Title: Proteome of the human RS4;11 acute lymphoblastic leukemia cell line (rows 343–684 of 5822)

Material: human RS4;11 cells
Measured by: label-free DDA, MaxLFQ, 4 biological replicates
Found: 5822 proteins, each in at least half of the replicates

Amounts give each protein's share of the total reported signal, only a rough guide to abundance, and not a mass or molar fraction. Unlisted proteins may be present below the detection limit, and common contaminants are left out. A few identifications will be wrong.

343. PRKCSH [P14314]  0.06%
344. PSME2 [Q9UL46]  0.06%
345. PFAS [O15067]  0.06%
346. TARS1 [P26639]  0.06%
347. EIF4B [P23588]  0.06%
348. BAZ1B [Q9UIG0]  0.06%
349. DNMT1 [P26358]  0.06%
350. NOLC1 [Q14978]  0.059%
351. PAK2 [Q13177]  0.059%
352. BCAT1 [P54687]  0.059%
353. GMPS [P49915]  0.059%
354. HADHA [P40939]  0.059%
355. SLC3A2 [P08195]  0.059%
356. RAC2 [P15153]  0.059%
357. SUMO2 [P61956]  0.058%
358. TCOF1 [Q13428]  0.058%
359. MAP4 [E7EVA0]  0.058%
360. MYBBP1A [Q9BQG0]  0.058%
361. HUWE1 [Q7Z6Z7]  0.058%
362. SF3A1 [Q15459]  0.058%
363. CAPG [P40121]  0.057%
364. NOP56 [O00567]  0.057%
365. MAT2A [P31153]  0.057%
366. RPS16 [P62249]  0.057%
367. RAB11A [P62491]  0.057%
368. ESD [P10768]  0.057%
369. RPS25 [P62851]  0.057%
370. RPL24 [P83731]  0.056%
371. EIF3C/EIF3CL [Q99613]  0.056%
372. FUS [P35637]  0.056%
373. PFKL [P17858]  0.056%
374. EIF2S3/EIF2S3B [P41091]  0.055%
375. NAA15 [Q9BXJ9]  0.055%
376. CKAP5 [Q14008]  0.055%
377. SRSF6 [Q13247]  0.055%
378. GSR [P00390]  0.054%
379. RPL27A [P46776]  0.054%
380. SMARCC2 [Q8TAQ2]  0.054%
381. RPL23 [P62829]  0.054%
382. U2AF2 [P26368]  0.053%
383. TOP2A [P11388]  0.053%
384. UBA2 [Q9UBT2]  0.053%
385. UBE2N [P61088]  0.053%
386. RPS15A [P62244]  0.053%
387. ARPC2 [O15144]  0.053%
388. HLA-A [P04439]  0.053%
389. PPIB [P23284]  0.053%
390. ESYT1 [Q9BSJ8]  0.052%
391. RNH1 [P13489]  0.052%
392. RPS17 [P08708]  0.052%
393. GLUD1 [P00367]  0.052%
394. SNRPD2 [P62316]  0.051%
395. CS [O75390]  0.051%
396. SSRP1 [Q08945]  0.051%
397. TFRC [P02786]  0.051%
398. MARS1 [P56192]  0.051%
399. RUVBL2 [Q9Y230]  0.05%
400. H2AZ2/H2AZ1 [Q71UI9]  0.05%
401. FUBP1 [Q96AE4]  0.05%
402. ASS1 [P00966]  0.05%
403. NNT [Q13423]  0.05%
404. MTPN [P58546]  0.05%
405. DDB1 [Q16531]  0.05%
406. CNDP2 [Q96KP4]  0.05%
407. RPL10 [P27635]  0.049%
408. H2AC11/H2AC14/H2AC12/… [P0C0S8]  0.049%
409. HNRNPDL [O14979]  0.049%
410. CBX5 [P45973]  0.049%
411. NOP58 [Q9Y2X3]  0.048%
412. RPL13A [P40429]  0.048%
413. MTA2 [O94776]  0.048%
414. STRAP [Q9Y3F4]  0.048%
415. ABCE1 [P61221]  0.048%
416. ARHGDIA [P52565]  0.048%
417. IPO7 [O95373]  0.048%
418. EIF5B [O60841]  0.048%
419. CAPZA1 [P52907]  0.048%
420. PSMD1 [Q99460]  0.047%
421. SH3BGRL3 [Q9H299]  0.047%
422. RPL23A [P62750]  0.047%
423. FARSB [Q9NSD9]  0.047%
424. GSTO1 [P78417]  0.047%
425. ACAT2 [Q9BWD1]  0.047%
426. SRSF3 [P84103]  0.047%
427. ANP32B [Q92688]  0.046%
428. TRAP1 [Q12931]  0.046%
429. TNPO1 [Q92973]  0.046%
430. AP1B1 [Q10567]  0.046%
431. HADH [Q16836]  0.046%
432. COPA [P53621]  0.046%
433. NAT10 [Q9H0A0]  0.046%
434. SMC2 [O95347]  0.046%
435. UBR4 [Q5T4S7]  0.046%
436. ACIN1 [S4R3H4]  0.045%
437. NARS1 [O43776]  0.045%
438. ALDH18A1 [P54886]  0.045%
439. SRRT [Q9BXP5]  0.045%
440. RPS14 [P62263]  0.045%
441. RCSD1 [Q6JBY9]  0.045%
442. GNB1 [P62873]  0.045%
443. PRDX2 [P32119]  0.045%
444. RALY [Q9UKM9]  0.045%
445. PSMA5 [P28066]  0.045%
446. DHX15 [O43143]  0.045%
447. BCLAF1 [Q9NYF8]  0.045%
448. EIF3L [Q9Y262]  0.044%
449. HMGN3 [Q15651]  0.044%, seen in 3 of 4
450. TXNDC5 [Q8NBS9]  0.044%
451. EIF2S1 [P05198]  0.044%
452. SLC25A3 [Q00325]  0.044%
453. TCEA1 [P23193]  0.044%
454. CAPZA2 [P47755]  0.044%
455. QARS1 [P47897]  0.044%
456. HNRNPUL1 [Q9BUJ2]  0.044%
457. RBM14 [Q96PK6]  0.044%
458. HCFC1 [P51610]  0.044%
459. SAE1 [Q9UBE0]  0.044%
460. CBX3 [Q13185]  0.044%
461. FEN1 [P39748]  0.044%
462. ELAVL1 [Q15717]  0.044%
463. KTN1 [Q86UP2]  0.044%
464. RB1 [P06400]  0.043%
465. NUTF2 [P61970]  0.043%
466. H3-3A [P84243]  0.043%
467. VPS35 [Q96QK1]  0.043%
468. EPB41L2 [O43491]  0.043%
469. KIF11 [P52732]  0.043%
470. HPRT1 [P00492]  0.043%
471. TMSB10 [P63313]  0.043%
472. RPL14 [P50914]  0.043%
473. ACADM [P11310]  0.043%
474. LRRC59 [Q96AG4]  0.043%
475. NPEPPS [P55786]  0.042%
476. PSMC4 [P43686]  0.042%
477. RTCB [Q9Y3I0]  0.042%
478. ARPC1B [O15143]  0.042%
479. CTPS1 [P17812]  0.042%
480. ALYREF [Q86V81]  0.042%
481. RSL1D1 [O76021]  0.042%
482. MYL12A [P19105]  0.042%
483. ATP2A2 [P16615]  0.042%
484. EIF3F [O00303]  0.042%
485. BUB3 [O43684]  0.042%
486. PRRC2C [Q9Y520]  0.042%
487. RPL27 [P61353]  0.041%
488. MSH6 [P52701]  0.041%
489. SF3A3 [Q12874]  0.041%
490. DECR1 [Q16698]  0.041%
491. UBE2L3 [P68036]  0.041%
492. PSMD11 [O00231]  0.041%
493. RBM3 [P98179]  0.041%
494. SEPTIN9 [Q9UHD8]  0.041%
495. KPNA2 [P52292]  0.041%
496. VRK1 [Q99986]  0.041%
497. IDH1 [O75874]  0.041%
498. CYRIB [Q9NUQ9]  0.041%
499. FKBP3 [Q00688]  0.041%
500. RPL34 [P49207]  0.041%
501. PSIP1 [O75475]  0.041%
502. PSMA1 [P25786]  0.041%
503. EIF3B [P55884]  0.04%
504. COX4I1 [P13073]  0.04%
505. ARF1 [P84077]  0.04%
506. CDK6 [Q00534]  0.04%
507. TWF2 [Q6IBS0]  0.04%
508. ADAR [P55265]  0.04%
509. SP100 [P23497]  0.04%
510. IPO4 [Q8TEX9]  0.04%
511. SNRNP70 [P08621]  0.039%
512. INPP5D [Q92835]  0.039%
513. DEK [P35659]  0.039%
514. USP7 [Q93009]  0.039%
515. SMC4 [Q9NTJ3]  0.039%
516. EIF4G2 [P78344]  0.039%
517. CRIP1 [P50238]  0.039%
518. RPS27 [P42677]  0.039%
519. COMT [P21964]  0.039%
520. ACTR2 [P61160]  0.039%
521. H1-3 [P16402]  0.039%
522. USP14 [P54578]  0.039%
523. GNAI2 [P04899]  0.039%
524. SSBP1 [Q04837]  0.039%
525. CAPRIN1 [Q14444]  0.039%
526. UPF1 [Q92900]  0.039%
527. RPL32 [P62910]  0.038%
528. NOP2 [P46087]  0.038%
529. PRMT1 [Q99873]  0.038%
530. SRI [P30626]  0.038%
531. ACAA2 [P42765]  0.038%
532. HP1BP3 [Q5SSJ5]  0.038%
533. GBE1 [Q04446]  0.038%
534. SRSF2 [Q01130]  0.038%
535. SDHA [P31040]  0.038%
536. TAF15 [Q92804]  0.038%
537. RPS23 [P62266]  0.038%
538. CSDE1 [O75534]  0.038%
539. NUDT21 [O43809]  0.038%
540. TTLL12 [Q14166]  0.038%
541. B2M [P61769]  0.038%
542. DNAJB1 [P25685]  0.038%
543. KIF5B [P33176]  0.038%
544. TBCA [O75347]  0.037%
545. FKBP5 [Q13451]  0.037%
546. VDAC3 [Q9Y277]  0.037%
547. CYFIP1 [Q7L576]  0.037%
548. RPL9 [P32969]  0.037%
549. GLOD4 [Q9HC38]  0.037%
550. GSPT1 [P15170]  0.036%
551. EIF3J [O75822]  0.036%
552. RAD23B [P54727]  0.036%
553. DLD [P09622]  0.036%
554. ERH [P84090]  0.036%
555. DOCK8 [Q8NF50]  0.036%
556. G6PD [P11413]  0.036%
557. ZYX [Q15942]  0.036%
558. API5 [Q9BZZ5]  0.036%
559. RTRAF [Q9Y224]  0.036%
560. GARS1 [P41250]  0.036%
561. LMNB2 [Q03252]  0.036%
562. VAPA [Q9P0L0]  0.036%
563. RCC1 [P18754]  0.036%
564. EIF2S2 [P20042]  0.036%
565. U2AF1 [Q01081]  0.036%
566. RPS15 [P62841]  0.035%
567. PPP2CA [P67775]  0.035%
568. SNU13 [P55769]  0.035%
569. DKC1 [O60832]  0.035%
570. EIF1 [P41567]  0.035%
571. TRIM25 [Q14258]  0.035%
572. ATP5PD [O75947]  0.035%
573. RANGAP1 [P46060]  0.035%
574. SMARCC1 [Q92922]  0.035%
575. IDI1 [Q13907]  0.035%
576. DNM2 [P50570]  0.035%
577. LYPLA1 [O75608]  0.035%
578. CDK1 [P06493]  0.035%
579. RPS21 [P63220]  0.035%
580. PSMC6 [P62333]  0.034%
581. TBCB [Q99426]  0.034%
582. PNP [P00491]  0.034%
583. PSMD13 [Q9UNM6]  0.034%
584. RAP1B/RAP1BL [P61224]  0.034%
585. DDT/DDTL [P30046]  0.034%
586. FARSA [Q9Y285]  0.034%
587. IFI16 [Q16666]  0.034%
588. ADSL [P30566]  0.034%
589. H1-4 [P10412]  0.034%
590. UQCRC2 [P22695]  0.034%
591. RPL28 [P46779]  0.034%
592. DDX18 [Q9NVP1]  0.034%
593. GALK1 [P51570]  0.034%
594. USP5 [P45974]  0.034%
595. CARHSP1 [Q9Y2V2]  0.034%
596. ATXN2L [Q8WWM7]  0.034%
597. SKP1 [P63208]  0.034%
598. ADH5 [P11766]  0.034%
599. SAFB2 [Q14151]  0.034%
600. GGH [Q92820]  0.034%
601. NUP93 [Q8N1F7]  0.034%
602. CHCHD3 [Q9NX63]  0.034%
603. ARPC4 [P59998]  0.033%
604. NCAPD2 [Q15021]  0.033%
605. LRRFIP1 [Q32MZ4]  0.033%
606. RAB10 [P61026]  0.033%
607. LBR [Q14739]  0.033%
608. ARHGEF2 [Q92974]  0.033%
609. ADA [P00813]  0.033%
610. ZC3HAV1 [Q7Z2W4]  0.033%
611. RAB1A [P62820]  0.033%
612. PSMA7 [O14818]  0.033%
613. RPL30 [P62888]  0.033%
614. LAP3 [P28838]  0.033%
615. PSMA6 [P60900]  0.033%
616. DNAJA2 [O60884]  0.033%
617. RPL31 [P62899]  0.033%
618. NACA [E9PAV3]  0.033%
619. RAB7A [P51149]  0.033%
620. NSUN2 [Q08J23]  0.033%
621. SEPTIN6 [Q14141]  0.033%
622. TSN [Q15631]  0.033%
623. SRM [P19623]  0.033%
624. NAP1L4 [Q99733]  0.032%
625. CYB5R3 [P00387]  0.032%
626. DPP3 [Q9NY33]  0.032%
627. UBE2I [P63279]  0.032%
628. RBM8A [Q9Y5S9]  0.032%
629. ACOT7 [O00154]  0.032%
630. TOMM70 [O94826]  0.032%
631. MTDH [Q86UE4]  0.032%
632. GLRX3 [O76003]  0.032%
633. DNM1L [O00429]  0.032%
634. RNPEP [Q9H4A4]  0.032%
635. PLIN3 [O60664]  0.032%
636. COPB1 [P53618]  0.032%
637. PSMC1 [P62191]  0.032%
638. EIF3I [Q13347]  0.032%
639. RPN2 [P04844]  0.032%
640. IRAG2 [Q12912]  0.032%
641. NCKAP1L [P55160]  0.032%
642. MAT2B [Q9NZL9]  0.032%
643. RBM39 [Q14498]  0.032%
644. DDX46 [Q7L014]  0.032%
645. DBI [P07108]  0.032%
646. CDC37 [Q16543]  0.032%
647. HSD17B10 [Q99714]  0.031%
648. HEATR1 [Q9H583]  0.031%
649. SASH3 [O75995]  0.031%
650. EIF3E [P60228]  0.031%
651. RAD50 [Q92878]  0.031%
652. PDCD11 [Q14690]  0.031%
653. PSMC2 [P35998]  0.031%
654. CAPN1 [P07384]  0.031%
655. ARPC5 [O15511]  0.031%
656. PSMD3 [O43242]  0.031%
657. RPS28 [P62857]  0.031%
658. CPSF6 [Q16630]  0.031%
659. COX5A [P20674]  0.031%
660. ZNF207 [O43670]  0.031%
661. SUGT1 [Q9Y2Z0]  0.031%
662. RARS1 [P54136]  0.031%
663. NUP205 [Q92621]  0.031%
664. ADSS2 [P30520]  0.031%
665. PSMD7 [P51665]  0.031%
666. ANXA11 [P50995]  0.031%
667. FDPS [P14324]  0.031%
668. PRPF19 [Q9UMS4]  0.031%
669. XRN2 [Q9H0D6]  0.031%
670. SAMHD1 [Q9Y3Z3]  0.031%
671. SMCHD1 [A6NHR9]  0.031%
672. PPM1G [O15355]  0.031%
673. PSAT1 [Q9Y617]  0.031%
674. EIF4A3 [P38919]  0.031%
675. SEPTIN7 [Q16181]  0.03%
676. ETFB [P38117]  0.03%
677. CALU [O43852]  0.03%
678. ECHS1 [P30084]  0.03%
679. ATP5PB [P24539]  0.03%
680. PDS5B [Q9NTI5]  0.03%
681. GLO1 [Q04760]  0.03%
682. S100A11 [P31949]  0.03%
683. PRPF6 [O94906]  0.03%
684. BTK [Q06187]  0.03%